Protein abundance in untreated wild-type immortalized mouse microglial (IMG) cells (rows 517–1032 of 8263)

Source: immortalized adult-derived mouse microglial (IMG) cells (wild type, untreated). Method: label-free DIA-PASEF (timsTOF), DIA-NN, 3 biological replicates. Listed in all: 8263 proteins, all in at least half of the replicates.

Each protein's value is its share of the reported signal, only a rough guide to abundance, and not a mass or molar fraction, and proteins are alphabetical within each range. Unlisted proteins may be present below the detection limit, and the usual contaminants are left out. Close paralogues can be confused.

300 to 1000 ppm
Acaa1a; Acaa2; Acadm; Acot7; Actn1; Ahnak; Aifm1; Aldh18a1.
Aldh1l2; Aldh9a1; Anp32a; Anpep; Anxa3; Api5; Arcn1; Arf4.
Arl1; Arl6ip5; Arl8b; Armc8; Asl; Asns; Asph; Atox1.
Atp5pb; Atp5pd; Atp6v0d1; Atp6v1c1; Bax; Becn1; Bri3bp; Bub3.
Bzw1; Cad; Cand1; Cd14; Cd44; Cdk1; Chmp5; Chordc1.
Clns1a; Copa; Cotl1; Cox6b1; Creg1; Csde1; Cutc; Cyb5a.
Cyb5r3; Cybb; Dad1; Ddb1; Ddx17; Dhfr; Dhx15; Dhx37.
Dld; Dlst; Dnaja1; Dnaja2; Dnajb11; Dnm1l; Dync1h1; Echs1.
Eftud2; Eif1ax; Eif2a; Eif2s2; Eif3d; Eif3e; Eif3g; Eif3j1.
Eif3k; Eif3l; Eif4g1; Elac2; Emb; Far1; Farsb; Fermt3.
Flii; Frmd4a; Fubp1; Ganab; Gars1; Get3; Gfm1; Gls.
Golga2; Gpnmb; Gsdma; Gspt1; Gtf2f1; Hadha; Hcls1; Hdac2.
Hdgf; Hdlbp; Hirip3; Hk2; Hk3; Hnrnph2; Hp1bp3; Hsph1.
Iars1; Idh3b; Ifitm3; Immt; Ipo7; Kpna3; Lasp1; Lipa.
Lmnb2; Lpxn; Mars1; Mbnl1; Med16; Metap2; Mgst1; Mpdu1.
Mrpl13; Mt2; Mtap; Mthfd1; Mvp; Nans; Ndufa4; Nmt1.
Nsun2; Nudt5; Nup153; Nup93; Osbpl8; Pabpc4; Pafah1b1; Pdha1.
Pes1; Pfas; Pfkl; Phf5a; Pitpna; Pitpnb; Pmm2; Ppm1h.
Ppp2cb; Prdx5; Prkcsh; Prps1; Psma2; Psmb2; Psmb3; Psmb5.
Psmb6; Psmc3; Psmc5; Psmd13; Psmd14; Psmd3; Qars1; Rab2a.
Rab8a; Rala; Rbm39; Rbm8a; Rbx1; Rnpep; Rpl22l1; Rtn3.
Sar1b; Sars1; Scp2; Sdf2l1; Sdha; Sec61a1; Sec61b; Septin11.
Septin2; Septin7; Sf3a2; Sf3b1; Sf3b3; Sfxn1; Slc25a13; Slc3a2.
Smg6; Snrnp200; Snrnp70; Snrpb/Snrpn; Snrpd1; Snrpe; Snx2; Snx4.
Sod2; Spcs1; Srrm2; Srsf5; Ssr4; Sub1; Supt16h; Surf4.
Tcirg1; Tent4b; Tgm2; Tm9sf3; Tmed2; Tmed7; Tmed9; Tnpo1.
Tpd52; Tra2b; Txndc5; U2af1; Uap1l1; Ube2l3; Ube2n; Ube2v2.
Ube4a; Ubr1; Ufm1; Usp5; Utp20; Vapa; Vps35; Wdr12.
Wdr19; Wdr77; Xdh; Xpo1; Yars; Ythdf2; Ywhab; Ywhaq.

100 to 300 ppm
Aars1; Abce1; Abcf1; Abcf2; Acads; Acp1; Acsl4; Actbl2; Actr1a; Adk.
Adrm1; Adsl; Ahcyl1; Alox5ap; Anp32e; Anxa4; Anxa6; Ap2b1; Ap2m1; Arf5.
Arf6; Arhgef7; Arpc5; Ass1; Atl3; Atp2b1; Atp5mf; Atp5mg; Atp5mk; Atp6v1h.
B4galnt1; Bcap29; Bcat1; Bclaf1; Blvrb; Bop1; Brix1; Bsg; Cadm1; Cat.
Cd84; Chd4; Ckap5; Cluh; Copb2; Cox5b; Csk; Csnk2a1; Csrp1; Ctnnb1.
Ctsc; Cyb5b; Cyrib; Dazap1; Dbnl; Ddx1; Ddx18; Ddx19a; Ddx6; Dkc1.
Dlat; Dnaaf10; Dnmt1; Dpp3; Drg2; Dync1li1; Ears2; Ebna1bp2; Ebp; Ehd4.
Eif1; Eif3h; Eif3m; Eif4h; Eif5b; Eml3; Epb41l2; Ephx1; Eral1; Farsa.
Fdps; Fdx1; Fen1; Fth1; Ftsj3; G3bp2; Galk1; Gde1; Gla; Glod4.
Glrx; Gmps; Gnai3; Gnl3; Gsr; Gstm1; Gtpbp4; H2-D1; Hadh; Hars1.
Hat1; Heatr3; Hexa; Hexb; Hibadh; Hm13; Hmgcs1; Hnrnpr; Hnrnpul1; Hnrnpul2.
Hsd17b4; Idh3g; Ifi30; Ilf3; Impa1; Itgam; Itgb1; Itpa; Jpt1; Kri1.
Lap3; Larp1; Lbr; Lgmn; Lig1; Lman2; Lrp1; Lrpprc; Lsp1; Lta4h.
Luc7l2; Luc7l3; Lyar; M6pr; Man1b1; Mapk1; Mapk14; Mapre1; Matr3; Mcm2.
Mcm3; Mcm4; Mcm5; Mcm6; Mcm7; Me2; Mlec; Mrto4; Mta2; Mtdh.
Mtf2; Mydgf; Myo1e; Nampt; Ncbp1; Ncf2; Ndufs1; Nifk; Nip7; Nle1.
Nop16; Npm3; Nsf; Nsfl1c; Nt5e; Nutf2; Ogdh; Ostf1; Pafah1b2; Pak2.
Pdcd11; Pdcd6ip; Pdxk; Pitrm1; Plaa; Plcg2; Plec; Plin3; Plp2; Pls3.
Ppp1ca; Ppp1cb; Ppp2ca; Prkacb; Prpf31; Prpf40a; Prpf8; Psmb7; Psmc1; Psmc6.
Psmd1; Psmd11; Psmd4; Psmd7; Psmd8; Ptpra; Puf60; Pycr2; Rab35; Rab8b.
Rad23b; Ralb; Ranbp1; Ranbp2; Rangap1; Rap1a; Rap2b; Rbm14; Rcc1; Rnmt.
Rnps1; Rpa1; Rpf2; Rpl38; Rragc; Rtn4; Sae1; Safb2; Sap18; Sar1a.
Sarnp; Sbds; Scd2; Scpep1; Sdhb; Sec24b; Sf3a1; Sf3b2; Sgpl1; Shmt1.
Sin3a; Ska3; Sms; Snrnp40; Snrpf; Snrpg; Sord; Spr; Sri; Srprb.
Srrt; Ssr3; Steap3; Stmn1; Stmn2; Sucla2; Suclg2; Sugt1; Sumo1; Synm.
Sypl1; Tars1; Tbce; Tcea1; Thop1; Thrap3; Tial1; Timm44; Tiprl; Tlr2.
Tmsb4x; Tomm40; Top1; Top2a; Tpp1; Tpp2; Trappc10; Tuba1a; Tubb6; Txndc17.
Uba2; Ubap2l; Ube2i; Ube2v1; Uggt1; Ugp2; Ugt1a7; Umps; Usp7; Vps26a.
Vps29; Vps4b; Wars1; Wdr43.